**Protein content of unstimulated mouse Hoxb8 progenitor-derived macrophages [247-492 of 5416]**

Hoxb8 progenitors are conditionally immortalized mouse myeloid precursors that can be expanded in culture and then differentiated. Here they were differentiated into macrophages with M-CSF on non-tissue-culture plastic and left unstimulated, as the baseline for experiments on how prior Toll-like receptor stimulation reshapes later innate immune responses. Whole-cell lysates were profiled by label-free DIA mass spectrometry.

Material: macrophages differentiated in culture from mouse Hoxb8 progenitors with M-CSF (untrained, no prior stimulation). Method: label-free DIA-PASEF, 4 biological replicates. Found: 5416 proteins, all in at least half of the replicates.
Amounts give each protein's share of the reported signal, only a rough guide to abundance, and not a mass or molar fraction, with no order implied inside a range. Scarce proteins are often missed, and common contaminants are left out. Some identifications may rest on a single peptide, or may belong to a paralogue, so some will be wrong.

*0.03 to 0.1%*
Acadl, Long-chain specific acyl-CoA dehydrogenase, mitochondrial
Acadm, Medium-chain specific acyl-CoA dehydrogenase, mitochondrial
Acat1, Acetyl-CoA acetyltransferase, mitochondrial
Aco2, Aconitate hydratase, mitochondrial
Actn1, Alpha-actinin-1
Actn4, Alpha-actinin-4
Adh5, Alcohol dehydrogenase class-3
Alcam, CD166 antigen
Aldh9a1, 4-trimethylaminobutyraldehyde dehydrogenase
Aldoc, Fructose-bisphosphate aldolase C
Anp32a, Acidic leucine-rich nuclear phosphoprotein 32 family member A
Anxa11, Annexin A11
Anxa6, Annexin A6
Anxa7, Annexin A7
Ap2m1, AP-2 complex subunit mu
Aprt, Adenine phosphoribosyltransferase
Arpc4, Actin-related protein 2/3 complex subunit 4
Asah1, Acid ceramidase
Atp1a1, Sodium/potassium-transporting ATPase subunit alpha-1
Atp5mk, ATP synthase F(0) complex subunit k, mitochondrial
Atp5pb, ATP synthase peripheral stalk subunit b, mitochondrial
Atp6v0a1, V-type proton ATPase 116 kDa subunit a 1
Atp6v0d1, V-type proton ATPase subunit d 1
Atp6v1c1, V-type proton ATPase subunit C 1
Atp6v1d, V-type proton ATPase subunit D
Atp6v1e1, V-type proton ATPase subunit E 1
Atp6v1f, V-type proton ATPase subunit F
Atp6v1g1, V-type proton ATPase subunit G 1
Atp6v1h, V-type proton ATPase subunit H
Bcap31, B-cell receptor-associated protein 31
Blmh, Bleomycin hydrolase
C1qbp, Complement component 1 Q subcomponent-binding protein, mitochondrial
C3, Complement C3
Calu, Calumenin
Cat, Catalase
Cct2, T-complex protein 1 subunit beta
Cct3, T-complex protein 1 subunit gamma
Cct4, T-complex protein 1 subunit delta
Cct8, T-complex protein 1 subunit theta
Cfh, Complement factor H
Coro1a, Coronin-1A
Coro1b, Coronin-1B
Cox4i1, Cytochrome c oxidase subunit 4 isoform 1, mitochondrial
Cox5a, Cytochrome c oxidase subunit 5A, mitochondrial
Cox6b1, Cytochrome c oxidase subunit 6B1
Cox6c, Cytochrome c oxidase subunit 6C
Cs, Citrate synthase, mitochondrial
Ctsc, Dipeptidyl peptidase 1
Cyb5a, Cytochrome b5
Cyb5r3, NADH-cytochrome b5 reductase 3
Cybb, NADPH oxidase 2
Dbnl, Drebrin-like protein
Dctn2, Dynactin subunit 2
Ddx5, Probable ATP-dependent RNA helicase DDX5
Degs1, Sphingolipid delta(4)-desaturase DES1
Dlat, Dihydrolipoyllysine-residue acetyltransferase component of pyruvate dehydrogenase complex, mitochondrial
Dld, Dihydrolipoyl dehydrogenase, mitochondrial
Dnajb11, DnaJ homolog subfamily B member 11
Dusp3, Dual specificity protein phosphatase 3
Echs1, Enoyl-CoA hydratase, mitochondrial
Eef1d, Elongation factor 1-delta
Eef1g, Elongation factor 1-gamma
Eif4a1, Eukaryotic initiation factor 4A-I
Eif5a, Eukaryotic translation initiation factor 5A-1
Elavl1, ELAV-like protein 1
Esd, S-formylglutathione hydrolase
Esyt1, Extended synaptotagmin-1
Etfb, Electron transfer flavoprotein subunit beta
F13a1, Coagulation factor XIII A chain
Fbl, rRNA 2'-O-methyltransferase fibrillarin
Fermt3, Fermitin family homolog 3
Fh, Fumarate hydratase, mitochondrial
Fkbp1a, Peptidyl-prolyl cis-trans isomerase FKBP1A
G6pdx, Glucose-6-phosphate 1-dehydrogenase X
Gmfg, Glia maturation factor gamma
Gnb1, Guanine nucleotide-binding protein G(I)/G(S)/G(T) subunit beta-1
Gnb2, Guanine nucleotide-binding protein G(I)/G(S)/G(T) subunit beta-2
Grb2, Growth factor receptor-bound protein 2
Gstm1, Glutathione S-transferase Mu 1
H1-3, Histone H1.3
Hadh, Hydroxyacyl-coenzyme A dehydrogenase, mitochondrial
Hadhb, Trifunctional enzyme subunit beta, mitochondrial
Hcls1, Hematopoietic lineage cell-specific protein
Hexb, Beta-hexosaminidase subunit beta
Hmgb2, High mobility group protein B2
Hmgcl, Hydroxymethylglutaryl-CoA lyase, mitochondrial
Hmox1, Heme oxygenase 1
Hmox2, Heme oxygenase 2
Hnrnpa0, Heterogeneous nuclear ribonucleoprotein A0
Hnrnpd, Heterogeneous nuclear ribonucleoprotein D0
Hnrnpul2, Heterogeneous nuclear ribonucleoprotein U-like protein 2
Hp1bp3, Heterochromatin protein 1-binding protein 3
Hpcal1, Hippocalcin-like protein 1
Hprt1, Hypoxanthine-guanine phosphoribosyltransferase
Hsd17b12, Very-long-chain 3-oxoacyl-CoA reductase
Hsp90aa1, Heat shock protein HSP 90-alpha
Idi1, Isopentenyl-diphosphate Delta-isomerase 1
Itgb6, Integrin beta-6
Kctd12, BTB/POZ domain-containing protein KCTD12
Khdrbs1, KH domain-containing, RNA-binding, signal transduction-associated protein 1
Kpnb1, Importin subunit beta-1
Lamtor1, Ragulator complex protein LAMTOR1
Lamtor3, Ragulator complex protein LAMTOR3
Lasp1, LIM and SH3 domain protein 1
Lgals3bp, Galectin-3-binding protein
Lgmn, Legumain
Lipa, Lysosomal acid lipase/cholesteryl ester hydrolase
Lmnb1, Lamin-B1
Lrp1, Prolow-density lipoprotein receptor-related protein 1
Macroh2a1, Core histone macro-H2A.1
Man2b1, Lysosomal alpha-mannosidase
Manf, Mesencephalic astrocyte-derived neurotrophic factor
Mapre1, Microtubule-associated protein RP/EB family member 1
Mif, Macrophage migration inhibitory factor
Mpp1, 55 kDa erythrocyte membrane protein
Mtap, S-methyl-5'-thioadenosine phosphorylase
Mtatp8, ATP synthase F(0) complex subunit 8
Mtmr10, Myotubularin-related protein 10
Mvp, Major vault protein
Naca
Napa, Alpha-soluble NSF attachment protein
Nceh1, Neutral cholesterol ester hydrolase 1
Nono, Non-POU domain-containing octamer-binding protein
Npc1, NPC intracellular cholesterol transporter 1
Npm1, Nucleophosmin
Nucb1, Nucleobindin-1
Osbpl8, Oxysterol-binding protein-related protein 8
Oxct1, Succinyl-CoA:3-ketoacid coenzyme A transferase 1, mitochondrial
Pabpc1, Polyadenylate-binding protein 1
Pafah1b1, Platelet-activating factor acetylhydrolase IB subunit beta
Park7, Parkinson disease protein 7 homolog
Pcbp1, Poly(rC)-binding protein 1
Pcbp2, Poly(rC)-binding protein 2
Pcna, Proliferating cell nuclear antigen
Pcnp, PEST proteolytic signal-containing nuclear protein
Pdcd6ip, Programmed cell death 6-interacting protein
Pdhb, Pyruvate dehydrogenase E1 component subunit beta, mitochondrial
Pdxk, Pyridoxal kinase
Pea15, Astrocytic phosphoprotein PEA-15
Pebp1, Phosphatidylethanolamine-binding protein 1
Phb
Phb2, Prohibitin-2
Picalm, Phosphatidylinositol-binding clathrin assembly protein
Plec, Plectin
Plek, Pleckstrin
Plin3, Perilipin-3
Ppp2r1a, Serine/threonine-protein phosphatase 2A 65 kDa regulatory subunit A alpha isoform
Prdx2, Peroxiredoxin-2
Prdx3, Thioredoxin-dependent peroxide reductase, mitochondrial
Prdx4, Peroxiredoxin-4
Prkcsh, Glucosidase 2 subunit beta
Psma1, Proteasome subunit alpha type-1
Psma4, Proteasome subunit alpha type-4
Psma5, Proteasome subunit alpha type-5
Psma7, Proteasome subunit alpha type-7
Psme1, Proteasome activator complex subunit 1
Ptbp1, Polypyrimidine tract-binding protein 1
Ptges3, Prostaglandin E synthase 3
Ptgr1, Prostaglandin reductase 1
Ptpn6, Tyrosine-protein phosphatase non-receptor type 6
Ptprc, Receptor-type tyrosine-protein phosphatase C
Ptprd, Receptor-type tyrosine-protein phosphatase delta
Rab10, Ras-related protein Rab-10
Rab14, Ras-related protein Rab-14
Rab2a, Ras-related protein Rab-2A
Rab5c, Ras-related protein Rab-5C
Rab8b, Ras-related protein Rab-8B
Rac2, Ras-related C3 botulinum toxin substrate 2
Raly, RNA-binding protein Raly
Ran, GTP-binding nuclear protein Ran
Ranbp1, Ran-specific GTPase-activating protein
Rap1b, Ras-related protein Rap-1b
Rap2b, Ras-related protein Rap-2b
Rars1, Arginine--tRNA ligase, cytoplasmic
Rhog, Rho-related GTP-binding protein RhoG
Rpl10, Large ribosomal subunit protein uL16
Rpl14, Large ribosomal subunit protein eL14
Rpl15, Large ribosomal subunit protein eL15
Rpl17, Large ribosomal subunit protein uL22
Rpl19, Large ribosomal subunit protein eL19
Rpl22, Large ribosomal subunit protein eL22
Rpl23, Large ribosomal subunit protein uL14
Rpl29, Large ribosomal subunit protein eL29
Rpl35a, Large ribosomal subunit protein eL33
Rpl37a, Large ribosomal subunit protein eL43
Rpl38, Large ribosomal subunit protein eL38
Rpl8, Large ribosomal subunit protein uL2
Rplp1, Large ribosomal subunit protein P1
Rps11, Small ribosomal subunit protein uS17
Rps13, Small ribosomal subunit protein uS15
Rps15a, Small ribosomal subunit protein uS8
Rps17, Small ribosomal subunit protein eS17
Rps21, Small ribosomal subunit protein eS21
Rps27, Small ribosomal subunit protein eS27
Rps27l, Small ribosomal subunit protein eS27-like
Rps29, Small ribosomal subunit protein uS14
Rps3, Small ribosomal subunit protein uS3
Rps9, Small ribosomal subunit protein uS4
Rrbp1, Ribosome-binding protein 1
Rsu1, Ras suppressor protein 1
Rtn4, Reticulon-4
S100a1, Protein S100-A1
S100a10, Protein S100-A10
S100a6, Protein S100-A6
Scpep1, Retinoid-inducible serine carboxypeptidase
Sdf2l1, Stromal cell-derived factor 2-like protein 1
Sdha, Succinate dehydrogenase [ubiquinone] flavoprotein subunit, mitochondrial
Sdhb, Succinate dehydrogenase [ubiquinone] iron-sulfur subunit, mitochondrial
Sec61b, Protein transport protein Sec61 subunit beta
Septin2, Septin-2
Septin9, Septin-9
Serbp1, SERPINE1 mRNA-binding protein 1
Sh3bgrl3, SH3 domain-binding glutamic acid-rich-like protein 3
Slc39a8, Metal cation symporter ZIP8
Snu13, NHP2-like protein 1
Snx5, Sorting nexin-5
Soat1, Sterol O-acyltransferase 1
Sod1, Superoxide dismutase [Cu-Zn]
Sod2, Superoxide dismutase [Mn], mitochondrial
Stip1, Stress-induced-phosphoprotein 1
Stmn1, Stathmin
Stx12, Syntaxin-12
Suclg1, Succinate--CoA ligase [ADP/GDP-forming] subunit alpha, mitochondrial
Syncrip, Heterogeneous nuclear ribonucleoprotein Q
Tardbp, TAR DNA-binding protein 43
Tbca, Tubulin-specific chaperone A
Tcp1, T-complex protein 1 subunit alpha
Tecr, Very-long-chain enoyl-CoA reductase
Tgm2, Protein-glutamine gamma-glutamyltransferase 2
Tmed10, Transmembrane emp24 domain-containing protein 10
Tpm4, Tropomyosin alpha-4 chain
Tpp1, Tripeptidyl-peptidase 1
Tubb2a, Tubulin beta-2A chain
Tufm, Elongation factor Tu, mitochondrial
Txndc17, Thioredoxin domain-containing protein 17
U2af2, Splicing factor U2AF 65 kDa subunit
Uap1l1, UDP-N-acetylhexosamine pyrophosphorylase-like protein 1
Ube2l3, Ubiquitin-conjugating enzyme E2 L3
Ufm1, Ubiquitin-fold modifier 1
Uqcrc2, Cytochrome b-c1 complex subunit 2, mitochondrial
Vapb, Vesicle-associated membrane protein-associated protein B
Vdac3, Non-selective voltage-gated ion channel VDAC3
Vps29, Vacuolar protein sorting-associated protein 29
Vps35, Vacuolar protein sorting-associated protein 35
Vps36, Vacuolar protein-sorting-associated protein 36
Ywhaq, 14-3-3 protein theta